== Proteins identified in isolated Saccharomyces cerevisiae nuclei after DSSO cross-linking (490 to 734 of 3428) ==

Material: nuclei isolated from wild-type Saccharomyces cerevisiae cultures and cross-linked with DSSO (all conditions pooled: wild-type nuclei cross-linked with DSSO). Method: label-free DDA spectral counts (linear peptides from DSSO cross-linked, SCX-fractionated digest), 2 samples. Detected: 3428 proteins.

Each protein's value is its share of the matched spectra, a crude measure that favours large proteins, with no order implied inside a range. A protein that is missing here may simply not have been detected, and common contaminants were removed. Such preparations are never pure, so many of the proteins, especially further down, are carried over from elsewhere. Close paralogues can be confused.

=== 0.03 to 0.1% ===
gene	name	annotated in
ACF2	Glucan endo-1,3-beta-D-glucosidase 2	cytoplasm
ACH1	Acetyl-CoA hydrolase	cytoplasm
ADE6	Phosphoribosylformylglycinamidine synthase	cytoplasm
AFG3	Mitochondrial inner membrane m-AAA protease component YTA10	mitochondrion
AIM9	Altered inheritance of mitochondria protein 9, mitochondrial	mitochondrion
ALD5	Aldehyde dehydrogenase 5, mitochondrial	mitochondrion
ALG1	Chitobiosyldiphosphodolichol beta-mannosyltransferase	endoplasmic reticulum
ALT1	Alanine aminotransferase, mitochondrial	mitochondrion
APD1	Actin patches distal protein 1	cytoplasm and nucleus
APE3	Aminopeptidase Y	vacuole
APE4	Aspartyl aminopeptidase 4	cytoplasm and vacuole
ARB1	ABC transporter ATP-binding protein ARB1	cytoplasm and nucleus
ARC1	tRNA-aminoacylation cofactor ARC1	cytoplasm
ARC35	Actin-related protein 2/3 complex subunit 2	cytoplasm and cytoskeleton
ARG5,6	Protein ARG5,6, mitochondrial	mitochondrion
ARP2	Actin-related protein 2	cytoplasm and cytoskeleton
ARP3	Actin-related protein 3	cytoplasm and cytoskeleton
ARP5	Actin-related protein 5	nucleus
ARP7	Actin-related protein 7	nucleus
ASN2	Asparagine synthetase [glutamine-hydrolyzing] 2	
ATP5	ATP synthase subunit 5, mitochondrial	mitochondrion
AYR1	NADPH-dependent 1-acyldihydroxyacetone phosphate reductase	lipid droplet and mitochondrion
BBC1	Myosin tail region-interacting protein MTI1	cytoplasm and cytoskeleton
BLM10	Proteasome activator BLM10	nucleus and cytoplasm
BRE1	E3 ubiquitin-protein ligase BRE1	nucleus
BRF1	Transcription factor IIIB 70 kDa subunit	nucleus
BRR2	Pre-mRNA-splicing helicase BRR2	nucleus
CCR4	CCR4-Not complex 3'-5'-exoribonuclease subunit Ccr4	cytoplasm and nucleus
CCT2	T-complex protein 1 subunit beta	cytoplasm
CDC1	Cell division control protein 1	membrane
CDC10	Cell division control protein 10	membrane and bud neck
CDC3	Cell division control protein 3	membrane and bud neck
CDC39	General negative regulator of transcription subunit 1	cytoplasm and nucleus
CHO1	CDP-diacylglycerol--serine O-phosphatidyltransferase	microsome membrane and endoplasmic reticulum
CHS3	Chitin synthase 3	cell membrane and bud neck
CIR2	Probable electron transfer flavoprotein-ubiquinone oxidoreductase, mitochondrial	mitochondrion
CKA2	Casein kinase II subunit alpha'	
CMS1	Protein CMS1	nucleus
CNM67	Chaotic nuclear migration protein 67	cytoplasm and cytoskeleton
CUE1	Coupling of ubiquitin conjugation to ER degradation protein 1	endoplasmic reticulum
DBP10	ATP-dependent RNA helicase DBP10	nucleus and nucleolus
DBP7	ATP-dependent RNA helicase DBP7	nucleus and nucleolus
DBP8	ATP-dependent RNA helicase DBP8	nucleus and nucleolus
DBP9	ATP-dependent RNA helicase DBP9	nucleus and nucleolus
DHH1	ATP-dependent RNA helicase DHH1	cytoplasm and p-body
DIM1	Dimethyladenosine transferase	cytoplasm and nucleus
DLD2	D-2-hydroxyglutarate--pyruvate transhydrogenase DLD2	mitochondrion
DNF1	Phospholipid-transporting ATPase DNF1	cell membrane and endosome membrane
DOP1	Protein DOP1	Golgi
DRS1	ATP-dependent RNA helicase DRS1	nucleus and nucleolus
DRS2	Phospholipid-transporting ATPase DRS2	Golgi and endosome membrane
DUS3	tRNA-dihydrouridine(47) synthase [NAD(P)(+)]	cytoplasm and nucleus
EAF1	Chromatin modification-related protein EAF1	nucleus
ECM29	Proteasome component ECM29	cytoplasm and nucleus
EHD3	Small ribosomal subunit protein mS47	mitochondrion
ELP3	Elongator complex protein 3	cytoplasm and nucleus
EMP24	Endosomal protein P24B	endoplasmic reticulum and Golgi
EMP47	Protein EMP47	Golgi and endoplasmic reticulum
ENA1	Sodium/potassium exporting P-type ATPase 1	cell membrane
ENP2	Ribosome biogenesis protein ENP2	nucleus and nucleolus
EPS1	ER-retained PMA1-suppressing protein 1	endoplasmic reticulum
ERG26	Sterol-4-alpha-carboxylate 3-dehydrogenase ERG26, decarboxylating	endoplasmic reticulum
ERG3	Delta(7)-sterol 5(6)-desaturase ERG3	endoplasmic reticulum
ERG7	Lanosterol synthase ERG7	lipid droplet and endoplasmic reticulum
ERV46	ER-derived vesicles protein ERV46	endoplasmic reticulum and Golgi
FAA4	Long-chain-fatty-acid--CoA ligase 4	lipid droplet
FET5	Iron transport multicopper oxidase FET5	cell membrane
FMP52	Protein FMP52, mitochondrial	mitochondrion
FOL2	GTP cyclohydrolase 1	
FPR3	Peptidyl-prolyl cis-trans isomerase	nucleus and nucleolus
FRS1	Phenylalanine--tRNA ligase beta subunit	cytoplasm
GAA1	GPI transamidase component GAA1	endoplasmic reticulum
GAS1	1,3-beta-glucanosyltransferase GAS1	cell membrane and secreted
GBP2	Serine/arginine (SR)-type shuttling mRNA binding protein GBP2	cytoplasm and nucleus
GCD14	tRNA (adenine(58)-N(1))-methyltransferase catalytic subunit TRM61	nucleus
GCN20	Protein GCN20	
GGC1	Mitochondrial GTP/GDP carrier protein 1	mitochondrion
GIS2	Zinc finger protein GIS2	cytoplasm
GLR1	Glutathione reductase	cytoplasm and nucleus
GPI16	GPI transamidase component GPI16	endoplasmic reticulum
GRS1	Glycine--tRNA ligase 1, mitochondrial	cytoplasm and mitochondrion
HAS1	ATP-dependent RNA helicase HAS1	nucleus and nucleolus
HDA1	Histone deacetylase HDA1	nucleus
HDA2	HDA1 complex subunit 2	nucleus
HDA3	HDA1 complex subunit 3	nucleus
HHT1	Histone H3	nucleus and chromosome
HIR3	Histone transcription regulator 3	nucleus and chromosome
HIS4	Histidine biosynthesis trifunctional protein	
HMG2	3-hydroxy-3-methylglutaryl-coenzyme A reductase 2	endoplasmic reticulum and nucleus
HOM2	Aspartate-semialdehyde dehydrogenase	cytoplasm and cytosol
HRR25	Casein kinase I homolog HRR25	cytoplasm and nucleus
HSP104	Heat shock protein 104	cytoplasm and nucleus
HTS1	Histidine--tRNA ligase, mitochondrial	cytoplasm and mitochondrion
HXK2	Hexokinase-2	
HXT1	Low-affinity glucose transporter HXT1	membrane
IKI3	Elongator complex protein 1	cytoplasm and nucleus
IMD2	Inosine-5'-monophosphate dehydrogenase 2	cytoplasm
INO80	Chromatin-remodeling ATPase INO80	nucleus
IPP1	Inorganic pyrophosphatase	cytoplasm
IST2	Increased sodium tolerance protein 2	cell membrane
KRE5	Killer toxin-resistance protein 5	endoplasmic reticulum
KTR3	Probable mannosyltransferase KTR3	membrane
LRO1	Phospholipid:diacylglycerol acyltransferase	endoplasmic reticulum and nucleus
LSB3	LAS seventeen-binding protein 3	cytoplasm
LST8	Target of rapamycin complex subunit LST8	cell membrane and vacuole
LYS12	Homoisocitrate dehydrogenase, mitochondrial	mitochondrion
MAK16	Protein MAK16	nucleus
MAS1	Mitochondrial-processing peptidase subunit beta	mitochondrion
MBF1	Multiprotein-bridging factor 1	cytoplasm and nucleus
MCK1	Protein kinase MCK1	
MCM2	DNA replication licensing factor MCM2	nucleus
MCX1	ATP-dependent clpX-like chaperone, mitochondrial	mitochondrion
MCY1	Putative mitochondrial cysteine synthase	mitochondrion
MDH1	Malate dehydrogenase, mitochondrial	mitochondrion
MGE1	GrpE protein homolog, mitochondrial	mitochondrion
MIR1	Mitochondrial phosphate carrier protein	mitochondrion
MMF1	Protein MMF1, mitochondrial	mitochondrion
MNN1	Alpha-1,3-mannosyltransferase MNN1	Golgi
MRP13	Small ribosomal subunit protein mS27	mitochondrion
MRP7	Large ribosomal subunit protein bL27m	mitochondrion
MRPL10	Large ribosomal subunit protein uL15m	mitochondrion
MRPL17	Large ribosomal subunit protein mL46	mitochondrion
MRPS35	Small ribosomal subunit protein mS45	mitochondrion
MRPS8	Small ribosomal subunit protein uS8m	mitochondrion
MSC7	Putative aldehyde dehydrogenase-like protein YHR039C	endoplasmic reticulum
MSH6	DNA mismatch repair protein MSH6	nucleus
MSS51	Protein MSS51, mitochondrial	mitochondrion
MYO3	Myosin-3	cytoplasm and cytoskeleton
MYO4	Myosin-4	bud
NAT1	N-terminal acetyltransferase A complex subunit NAT1	cytoplasm
NFS1	Cysteine desulfurase, mitochondrial	mitochondrion
NHP6A	Non-histone chromosomal protein 6A	nucleus and chromosome
NIC96	Nucleoporin NIC96	nucleus and nuclear pore complex
NIP7	60S ribosome subunit biogenesis protein NIP7	cytoplasm and nucleus
NOC3	Nucleolar complex-associated protein 3	nucleus and nucleolus
NOP9	Nucleolar protein 9	nucleus and nucleolus
NSA1	Ribosome biogenesis protein NSA1	nucleus and nucleolus
NSA2	Ribosome biogenesis protein NSA2	nucleus and nucleolus
NUP120	Nucleoporin NUP120	nucleus and nuclear pore complex
NUP188	Nucleoporin NUP188	nucleus and nuclear pore complex
NUP84	Nucleoporin NUP84	nucleus and nuclear pore complex
NVJ2	Nucleus-vacuole junction protein 2	endoplasmic reticulum and nucleus
OSH2	Oxysterol-binding protein homolog 2	cell membrane and endoplasmic reticulum
PBR1	Uncharacterized oxidoreductase YNL181W	endoplasmic reticulum
PCT1	Choline-phosphate cytidylyltransferase	membrane
PDR15	ATP-dependent permease PDR15	membrane
PGA2	Processing of GAS1 and ALP protein 2	endoplasmic reticulum and nucleus
PHO23	Transcriptional regulatory protein PHO23	nucleus
PMT3	Dolichyl-phosphate-mannose--protein mannosyltransferase 3	endoplasmic reticulum
POL3	DNA polymerase delta catalytic subunit	nucleus
POL5	rDNA transcriptional regulator POL5	nucleus and nucleolus
PRE9	Proteasome subunit alpha type-3	cytoplasm and nucleus
PRS1	Ribose-phosphate pyrophosphokinase 1	cytoplasm
PRT1	Eukaryotic translation initiation factor 3 subunit B	cytoplasm
PUT2	Delta-1-pyrroline-5-carboxylate dehydrogenase, mitochondrial	mitochondrion
PWP1	Periodic tryptophan protein 1	
PYC1	Pyruvate carboxylase 1	cytoplasm
PYC2	Pyruvate carboxylase 2	cytoplasm
RAD50	DNA repair protein RAD50	nucleus and chromosome
RAI1	Decapping nuclease RAI1	nucleus
RCF2	Respiratory supercomplex factor 2, mitochondrial	mitochondrion
RCM1	25S rRNA (cytosine(2278)-C(5))-methyltransferase	nucleus and nucleolus
RDH54	DNA repair and recombination protein RDH54	nucleus
RFC1	Replication factor C subunit 1	nucleus
RFC3	Replication factor C subunit 3	nucleus
RIX1	Pre-rRNA-processing protein RIX1	nucleus
RLP7	Ribosome biogenesis protein RLP7	nucleus and nucleolus
RNR4	Ribonucleoside-diphosphate reductase small chain 2	nucleus
ROM2	RHO1 GDP-GTP exchange protein 2	
RPA43	DNA-directed RNA polymerase I subunit RPA43	nucleus and nucleolus
RPF1	Ribosome production factor 1	nucleus and nucleolus
RPF2	Ribosome biogenesis protein RPF2	nucleus and nucleolus
RPL16B	Large ribosomal subunit protein uL13B	cytoplasm
RPL18A	Large ribosomal subunit protein eL18A	cytoplasm
RPL24B	Large ribosomal subunit protein eL24B	cytoplasm
RPL31A	Large ribosomal subunit protein eL31A	cytoplasm
RPL33A	Large ribosomal subunit protein eL33A	cytoplasm
RPN11	Ubiquitin carboxyl-terminal hydrolase RPN11	
RPN8	26S proteasome regulatory subunit RPN8	
RPT2	26S proteasome regulatory subunit 4 homolog	cytoplasm and nucleus
RPT5	26S proteasome regulatory subunit 6A	cytoplasm and nucleus
RRB1	Ribosome assembly protein RRB1	nucleus
RRP1	Ribosomal RNA-processing protein 1	nucleus and nucleolus
RRP15	Ribosomal RNA-processing protein 15	nucleus and nucleolus
RRP3	ATP-dependent rRNA helicase RRP3	nucleus
RRP8	25S rRNA (adenine(645)-N(1))-methyltransferase	nucleus and nucleolus
RRP9	Ribosomal RNA-processing protein 9	nucleus and nucleolus
RSA4	Ribosome assembly protein 4	nucleus and nucleolus
RSC4	Chromatin structure-remodeling complex subunit RSC4	nucleus
RSC6	Chromatin structure-remodeling complex protein RSC6	nucleus
RTF1	RNA polymerase-associated protein RTF1	nucleus and nucleoplasm
RVS167	Reduced viability upon starvation protein 167	cytoplasm and cytoskeleton
SAH1	Adenosylhomocysteinase	
SAM2	S-adenosylmethionine synthase 2	
SBP1	Single-stranded nucleic acid-binding protein	cytoplasm and nucleus
SCT1	Glycerol-3-phosphate O-acyltransferase 1	endoplasmic reticulum
SEC21	Coatomer subunit gamma	cytoplasm and Golgi
SEC23	Protein transport protein SEC23	cytoplasmic vesicle and copii-coated vesicle membrane
SEN1	Helicase SEN1	nucleus
SKI6	Exosome complex component SKI6	cytoplasm and nucleus
SKP1	Suppressor of kinetochore protein 1	cytoplasm and nucleus
SLC1	1-acyl-sn-glycerol-3-phosphate acyltransferase	lipid droplet
SLH1	RQC trigger complex helicase SLH1	cytoplasm and cytosol
SLK19	Kinetochore protein SLK19	chromosome and centromere
SNU114	Pre-mRNA-splicing factor SNU114	nucleus
SPB1	27S pre-rRNA (guanosine(2922)-2'-O)-methyltransferase	nucleus and nucleolus
SPT7	SAGA complex subunit SPT7	nucleus
SRP1	Importin subunit alpha	cytoplasm and perinuclear region
SSA3	Heat shock protein SSA3	cytoplasm
STO1	Nuclear cap-binding protein complex subunit 1	nucleus and cytoplasm
STT3	Dolichyl-diphosphooligosaccharide--protein glycosyltransferase subunit STT3	endoplasmic reticulum
STT4	Phosphatidylinositol 4-kinase STT4	
SUP35	Eukaryotic peptide chain release factor GTP-binding subunit	cytoplasm
SWI3	SWI/SNF complex subunit SWI3	nucleus
TAO3	Cell morphogenesis protein PAG1	
TAT1	Valine/tyrosine/tryptophan amino-acid permease 1	membrane
TED1	Protein TED1	endoplasmic reticulum
TEF4	Elongation factor 1-gamma 2	cytoplasm
TGL1	Sterol esterase TGL1	lipid droplet and membrane
THR4	Threonine synthase	
TIF1	ATP-dependent RNA helicase eIF4A	cytoplasm
TIM44	Mitochondrial import inner membrane translocase subunit TIM44	mitochondrion
TIM54	Mitochondrial import inner membrane translocase subunit TIM54	mitochondrion
TOR1	Serine/threonine-protein kinase TOR1	cell membrane and vacuole
TOR2	Serine/threonine-protein kinase TOR2	cell membrane and vacuole
TOS1	Probable circularly permuted 1,3-beta-glucanase TOS1	secreted and cell wall
TSC13	Very-long-chain enoyl-CoA reductase	endoplasmic reticulum
TSR1	Ribosome biogenesis protein TSR1	cytoplasm and nucleus
TUB2	Tubulin beta chain	cytoplasm and cytoskeleton
TUB3	Tubulin alpha-3 chain	cytoplasm and cytoskeleton
TY2B-LR1	Transposon Ty2-LR1 Gag-Pol polyprotein	cytoplasm and nucleus
UBA1	Ubiquitin-activating enzyme E1 1	cytoplasm and nucleus
UTP13	U3 small nucleolar RNA-associated protein 13	nucleus and nucleolus
UTP6	U3 small nucleolar RNA-associated protein 6	nucleus and nucleolus
UTP8	U3 small nucleolar RNA-associated protein 8	nucleus and nucleolus
UTP9	U3 small nucleolar RNA-associated protein 9	nucleus and nucleolus
VAC8	Vacuolar protein 8	vacuole
VMA6	V-type proton ATPase subunit d	vacuole
VTC3	Vacuolar transporter chaperone 3 complex subunit 3	vacuole and cytoplasm
YGR130C	Uncharacterized protein YGR130C	
YIM1	Protein YIM1	lipid droplet and mitochondrion
YLR413W	Cell membrane protein YLR413W	cell membrane
YLR419W	Putative ATP-dependent RNA helicase YLR419W	cytoplasm
YNL247W	Cysteine--tRNA ligase	
ZWF1	Glucose-6-phosphate 1-dehydrogenase	